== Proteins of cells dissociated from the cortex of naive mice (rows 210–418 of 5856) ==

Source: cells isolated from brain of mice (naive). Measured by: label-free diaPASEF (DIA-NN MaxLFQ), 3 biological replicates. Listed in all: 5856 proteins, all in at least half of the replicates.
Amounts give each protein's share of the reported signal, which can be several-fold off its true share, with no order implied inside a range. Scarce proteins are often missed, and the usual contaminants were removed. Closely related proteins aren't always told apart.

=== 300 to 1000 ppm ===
A2m Alpha-2-macroglobulin-P [Q6GQT1]
Acat1 Acetyl-CoA acetyltransferase, mitochondrial [Q8QZT1]
Acot7 Cytosolic acyl coenzyme A thioester hydrolase [Q91V12]
Acta1 Actin, alpha skeletal muscle [P68134]
Actbl2 Beta-actin-like protein 2 [Q8BFZ3]
Actn1 Alpha-actinin-1 [Q7TPR4]
Actn4 Alpha-actinin-4 [P57780]
Afg2a ATPase family gene 2 protein homolog A [Q3UMC0]
Afg3l2 Mitochondrial inner membrane m-AAA protease component AFG3L2 [Q8JZQ2]
Ahcyl2/Ahcyl1 Putative adenosylhomocysteinase 3 [Q68FL4]
Alb Albumin [P07724]
Aldh2 Aldehyde dehydrogenase, mitochondrial [P47738]
Aldoc Fructose-bisphosphate aldolase C [P05063]
Anxa6 Annexin A6 [P14824]
Ap2a2 AP-2 complex subunit alpha-2 [P17427]
Apoo MICOS complex subunit Mic26 [Q9DCZ4]
Arl6ip5 PRA1 family protein 3 [Q8R5J9]
Arpc1a Actin-related protein 2/3 complex subunit 1A [Q9R0Q6]
Arpc2 Actin-related protein 2/3 complex subunit 2 [Q9CVB6]
Arpc4 Actin-related protein 2/3 complex subunit 4 [P59999]
Atp1b2 Sodium/potassium-transporting ATPase subunit beta-2 [P14231]
Atp2a2 Sarcoplasmic/endoplasmic reticulum calcium ATPase 2 [O55143]
Atp5f1d ATP synthase F(1) complex subunit delta, mitochondrial [Q9D3D9]
Atp5f1e ATP synthase F(1) complex subunit epsilon, mitochondrial [P56382]
Atp5me ATP synthase F(0) complex subunit e, mitochondrial [Q06185]
Atp5mg ATP synthase F(0) complex subunit g, mitochondrial [Q9CPQ8]
Atp5mk ATP synthase F(0) complex subunit k, mitochondrial [Q78IK2]
Atp5pb ATP synthase peripheral stalk subunit b, mitochondrial [Q9CQQ7]
Atp5po ATP synthase peripheral stalk subunit OSCP, mitochondrial [Q9DB20]
Atp6v1c1 V-type proton ATPase subunit C 1 [Q9Z1G3]
Atp6v1d V-type proton ATPase subunit D [P57746]
Atp6v1e1 V-type proton ATPase subunit E 1 [P50518]
Atp6v1h V-type proton ATPase subunit H [Q8BVE3]
Bin1 Myc box-dependent-interacting protein 1 [O08539]
Bsg Basigin [P18572]
C1qbp Complement component 1 Q subcomponent-binding protein, mitochondrial [O35658]
C3 Complement C3 [P01027]
Ca2 Carbonic anhydrase 2 [P00920]
Cacna2d1 Voltage-dependent calcium channel subunit alpha-2/delta-1 [O08532]
Cadm2 Cell adhesion molecule 2 [Q8BLQ9]
Cadm3 Cell adhesion molecule 3 [Q99N28]
Cadps Calcium-dependent secretion activator 1 [Q80TJ1]
Camk2b Calcium/calmodulin-dependent protein kinase type II subunit beta [P28652]
Canx Calnexin [P35564]
Capza2 F-actin-capping protein subunit alpha-2 [P47754]
Carmil2 Capping protein, Arp2/3 and myosin-I linker protein 2 [Q3V3V9]
Ccdc77 Coiled-coil domain-containing protein 77 [Q9CZH8]
Cdc34 Ubiquitin-conjugating enzyme E2 R1 [Q8CFI2]
Cdc42 Cell division control protein 42 homolog [P60766]
Cisd1 CDGSH iron-sulfur domain-containing protein 1 [Q91WS0]
Cltb Clathrin light chain B [Q6IRU5]
Cmpk1 UMP-CMP kinase [Q9DBP5]
Cnrip1 CB1 cannabinoid receptor-interacting protein 1 [Q5M8N0]
Cntn1 Contactin-1 [P12960]
Cotl1 Coactosin-like protein [Q9CQI6]
Cplx2 Complexin-2 [P84086]
Ctbp1 C-terminal-binding protein 1 [O88712]
Cycs Cytochrome c, somatic [P62897]
Cyrib CYFIP-related Rac1 interactor B [Q921M7]
Dbi Acyl-CoA-binding protein [P31786]
Dbn1 Drebrin [Q9QXS6]
Dctn2 Dynactin subunit 2 [Q99KJ8]
Ddt D-dopachrome decarboxylase [O35215]
Dmxl2 DmX-like protein 2 [Q8BPN8]
Dnajc5 DnaJ homolog subfamily C member 5 [P60904]
Dnm1 Dynamin-1 [P39053]
Dnm3 Dynamin-3 [Q8BZ98]
Dpysl3 Dihydropyrimidinase-related protein 3 [Q62188]
Dync1h1 Cytoplasmic dynein 1 heavy chain 1 [Q9JHU4]
Eea1 Early endosome antigen 1 [Q8BL66]
Eef1a2 Elongation factor 1-alpha 2 [P62631]
Efhd2 EF-hand domain-containing protein D2 [Q9D8Y0]
Eno2 Gamma-enolase [P17183]
Eno3 Beta-enolase [P21550]
Ephb6 Ephrin type-B receptor 6 [O08644]
Ercc4 DNA repair endonuclease XPF [Q9QZD4]
Fabp5 Fatty acid-binding protein 5 [Q05816]
Fbxw2 F-box/WD repeat-containing protein 2 [Q60584]
Fth1 Ferritin heavy chain [P09528]
Fxyd6 FXYD domain-containing ion transport regulator 6 [Q9D164]
Gatd1 Glutamine amidotransferase-like class 1 domain-containing protein 1 [Q8BFQ8]
Gdi1 Rab GDP dissociation inhibitor alpha [P50396]
Gdi2 Rab GDP dissociation inhibitor beta [Q61598]
Glo1 Lactoylglutathione lyase [Q9CPU0]
Gls Glutaminase kidney isoform, mitochondrial [D3Z7P3]
Gng3 Guanine nucleotide-binding protein G(I)/G(S)/G(O) subunit gamma-3 [P63216]
Gpd2 Glycerol-3-phosphate dehydrogenase, mitochondrial [Q64521]
Gpm6b Neuronal membrane glycoprotein M6-b [P35803]
Grm3 Metabotropic glutamate receptor 3 [Q9QYS2]
H1-0 Histone H1.0 [P10922]
H1-2/H1-4/H1-1/… Histone H1.2 [P15864]
H2ac20/H2aj Histone H2A type 2-C [Q64523]
H2bc21 Histone H2B type 2-E [Q64524]
Hbb-bs Beta-globin [A8DUK4]
Hint1 Adenosine 5'-monophosphoramidase HINT1 [P70349]
Homer1 Homer protein homolog 1 [Q9Z2Y3]
Homer2 Homer protein homolog 2 [Q9QWW1]
Hsp90b1 Endoplasmin [P08113]
Hspa1l/Hspa1b Heat shock 70 kDa protein 1-like [P16627]
Hspa5 Endoplasmic reticulum chaperone BiP [P20029]
Hspa9 Stress-70 protein, mitochondrial [P38647]
Icam5 Intercellular adhesion molecule 5 [Q60625]
Idh3b Isocitrate dehydrogenase [Q91VA7]
Idh3g Isocitrate dehydrogenase [NAD] subunit gamma 1, mitochondrial [P70404]
Immt MICOS complex subunit Mic60 [Q8CAQ8]
Ina Alpha-internexin [P46660]
Itih4 Inter alpha-trypsin inhibitor, heavy chain 4 [A6X935]
Kif5a Kinesin heavy chain isoform 5A [P33175]
Lin7a Protein lin-7 homolog A [Q8JZS0]
Luzp1 Leucine zipper protein 1 [Q8R4U7]
Ly6h Lymphocyte antigen 6H [Q9WUC3]
Map1a Microtubule-associated protein 1A [Q9QYR6]
Map1b Microtubule-associated protein 1B [P14873]
Map2 Microtubule-associated protein 2 [P20357]
Map6 Microtubule-associated protein 6 [Q7TSJ2]
Mapk1 Mitogen-activated protein kinase 1 [P63085]
Mapt Microtubule-associated protein tau [P10637]
Mog Myelin-oligodendrocyte glycoprotein [Q61885]
Mon1a Vacuolar fusion protein MON1 homolog A [Q6PDG8]
Mroh6 Maestro heat-like repeat family member 6 [V9GX81]
Myh11 Myosin-11 [O08638]
Myl12b Myosin regulatory light chain 12B [Q3THE2]
Myl6 Myosin light polypeptide 6 [Q60605]
Napb Beta-soluble NSF attachment protein [P28663]
Napg Gamma-soluble NSF attachment protein [Q9CWZ7]
Ncald Neurocalcin-delta [Q91X97]
Ndufa10 NADH dehydrogenase [ubiquinone] 1 alpha subcomplex subunit 10, mitochondrial [Q99LC3]
Ndufa13 NADH dehydrogenase [ubiquinone] 1 alpha subcomplex subunit 13 [Q9ERS2]
Ndufb10 NADH dehydrogenase [ubiquinone] 1 beta subcomplex subunit 10 [Q9DCS9]
Ndufb2 NADH dehydrogenase [ubiquinone] 1 beta subcomplex subunit 2, mitochondrial [Q9CPU2]
Ndufc2 NADH dehydrogenase [ubiquinone] 1 subunit C2 [Q9CQ54]
Ndufs3 NADH dehydrogenase [ubiquinone] iron-sulfur protein 3, mitochondrial [Q9DCT2]
Ndufs4 NADH dehydrogenase [ubiquinone] iron-sulfur protein 4, mitochondrial [Q9CXZ1]
Ndufs6 NADH dehydrogenase [ubiquinone] iron-sulfur protein 6, mitochondrial [P52503]
Ndufs7 NADH dehydrogenase [ubiquinone] iron-sulfur protein 7, mitochondrial [Q9DC70]
Ndufv1 NADH dehydrogenase [ubiquinone] flavoprotein 1, mitochondrial [Q91YT0]
Nefl Neurofilament light polypeptide [P08551]
Negr1 Neuronal growth regulator 1 [Q80Z24]
Nme2 Nucleoside diphosphate kinase B [Q01768]
Nol7 U3 small nucleolar RNA-associated protein NOL7 [Q9D7Z3]
Nras/Kras/Hras GTPase NRas [P08556]
Nup85 Nuclear pore complex protein Nup85 [Q8R480]
Ogdh 2-oxoglutarate dehydrogenase complex component E1 [Q60597]
Pafah1b1 Platelet-activating factor acetylhydrolase IB subunit beta [P63005]
Pafah1b2 Platelet-activating factor acetylhydrolase IB subunit alpha2 [Q61206]
Park7 Parkinson disease protein 7 homolog [Q99LX0]
Pdia3 Protein disulfide-isomerase A3 [P27773]
Pfn1 Profilin-1 [P62962]
Pfn2 Profilin-2 [Q9JJV2]
Phb1 Prohibitin 1 [P67778]
Phf24 PHD finger protein 24 [Q80TL4]
Ppp1ca/Ppp1cb/Ppp1cc Serine/threonine-protein phosphatase PP1-alpha catalytic subunit [P62137]
Ppp2cb/Ppp2ca Serine/threonine-protein phosphatase 2A catalytic subunit beta isoform [P62715]
Ppp2r1a Serine/threonine-protein phosphatase 2A 65 kDa regulatory subunit A alpha isoform [Q76MZ3]
Prdx3 Thioredoxin-dependent peroxide reductase, mitochondrial [P20108]
Prkcb Protein kinase C beta type [P68404]
Prrt2 Proline-rich transmembrane protein 2 [E9PUL5]
Pygb Glycogen phosphorylase, brain form [Q8CI94]
Rab10 Ras-related protein Rab-10 [P61027]
Rab14 Ras-related protein Rab-14 [Q91V41]
Rab3a Ras-related protein Rab-3A [P63011]
Rab6a/Rab6b Ras-related protein Rab-6A [P35279]
Rab7a Ras-related protein Rab-7a [P51150]
Rac1 Ras-related C3 botulinum toxin substrate 1 [P63001]
Ran GTP-binding nuclear protein Ran [P62827]
Rhob Rho-related GTP-binding protein RhoB [P62746]
Rhoc/Rhoa Rho-related GTP-binding protein RhoC [Q62159]
Ric8b Chaperone Ric-8B [Q80XE1]
Rtn4 Reticulon-4 [Q99P72]
Sdha Succinate dehydrogenase [ubiquinone] flavoprotein subunit, mitochondrial [Q8K2B3]
Sdhb Succinate dehydrogenase [ubiquinone] iron-sulfur subunit, mitochondrial [Q9CQA3]
Septin3 Neuronal-specific septin-3 [Q9Z1S5]
Serpinc1 Antithrombin-III [P32261]
Sfxn3 Sideroflexin-3 [Q91V61]
Sh3gl2 Endophilin-A1 [Q62420]
Slc17a7 Vesicular glutamate transporter 1 [Q3TXX4]
Slc25a11 Mitochondrial 2-oxoglutarate/malate carrier protein [Q9CR62]
Slc25a12 Electrogenic aspartate/glutamate antiporter SLC25A12, mitochondrial [Q8BH59]
Slc25a22 Mitochondrial glutamate carrier 1 [Q9D6M3]
Slc25a3 Solute carrier family 25 member 3 [Q8VEM8]
Slc2a1 Solute carrier family 2, facilitated glucose transporter member 1 [P17809]
Slc2a3 Solute carrier family 2, facilitated glucose transporter member 3 [P32037]
Slc6a6 Sodium- and chloride-dependent taurine transporter [O35316]
Smap1 Stromal membrane-associated protein 1 [Q91VZ6]
Snap91 Clathrin coat assembly protein AP180 [Q61548]
Snx29 Sorting nexin-29 [Q9D3S3]
Sptbn2 Spectrin beta chain [Q68FG2]
Stip1 Stress-induced-phosphoprotein 1 [Q60864]
Stmn1 Stathmin [P54227]
Suclg1 Succinate--CoA ligase [ADP/GDP-forming] subunit alpha, mitochondrial [Q9WUM5]
Sv2a Synaptic vesicle glycoprotein 2A [Q9JIS5]
Synj1 Synaptojanin-1 [Q8CHC4]
Syt5 Synaptotagmin-5 [Q9R0N5]
Tagln3 Transgelin-3 [Q9R1Q8]
Tkt Transketolase [P40142]
Tomm70 Mitochondrial import receptor subunit TOM70 [Q9CZW5]
Trap1 Heat shock protein 75 kDa, mitochondrial [Q9CQN1]
Ttll5 Tubulin polyglutamylase TTLL5 [Q8CHB8]
Tubb4a Tubulin beta-4A chain [Q9D6F9]
Tubb6 Tubulin beta-6 chain [Q922F4]
Tufm Elongation factor Tu, mitochondrial [Q8BFR5]
Txn Thioredoxin [P10639]
Uba1y/Uba1 Ubiquitin-like modifier-activating enzyme 1 Y [P31254]
Vapa Vesicle-associated membrane protein-associated protein A [Q9WV55]
Vps9d1 VPS9 domain-containing protein 1 [Q8C190]
Wasf1 Actin-binding protein WASF1 [Q8R5H6]
Wdr1 WD repeat-containing protein 1 [O88342]
Wwc2 Protein WWC2 [Q6NXJ0]
Ywhah 14-3-3 protein eta [P68510]